**Zea mays LOC100194029 (NAD(P)-binding Rossmann-fold superfamily protein)**

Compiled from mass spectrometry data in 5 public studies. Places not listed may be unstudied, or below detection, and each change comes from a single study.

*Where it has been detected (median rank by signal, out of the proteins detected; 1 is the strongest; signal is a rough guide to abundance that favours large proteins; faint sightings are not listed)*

  leaf (Zea mays with Bipolaris maydis)	rank 76 of 680 (1 study)
  leaf	rank 570 of 1500 (3 studies, 94 to 650)

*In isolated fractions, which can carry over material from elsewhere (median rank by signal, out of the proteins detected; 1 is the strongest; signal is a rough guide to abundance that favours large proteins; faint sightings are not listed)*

  leaf, depleted of abundant proteins	rank 68 of 2100 (1 study)

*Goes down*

  PEG osmotic stress vs control in sensitive line — leaves of popcorn maize seedlings of the osmotic-sensitive inbred line 1877-3 — 1.6-fold (n=3)